CKL10, Casein kinase 1-like protein 10, Arabidopsis thaliana

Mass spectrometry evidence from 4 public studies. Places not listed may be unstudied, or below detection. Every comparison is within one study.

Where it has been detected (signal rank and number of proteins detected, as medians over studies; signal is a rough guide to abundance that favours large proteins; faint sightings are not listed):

seed	rank 4500 of 7800 (1 study)

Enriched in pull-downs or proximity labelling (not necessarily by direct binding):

streptavidin pull-downs from roots of Arabidopsis thaliana seedlings fed biotin | CASP1-TurboID vs plasma membrane TurboID (SYP122) | 6.9x (n=3)
streptavidin pull-downs of biotinylated proteins from Arabidopsis thaliana seedlings expressing TurboID | ERC1-TurboID pull-down vs TurboID alone | quantified only in ERC1-TurboID (n=3)

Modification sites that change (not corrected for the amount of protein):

K324 ubiquitination (K-ε-GG) (Q9LW62): 10-day-old Arabidopsis thaliana seedlings | dexamethasone (10 µM, 6 h, VND7 induction) vs mock, in VND7-VP16-GR line | quantified only in VND7 DEX (n=4)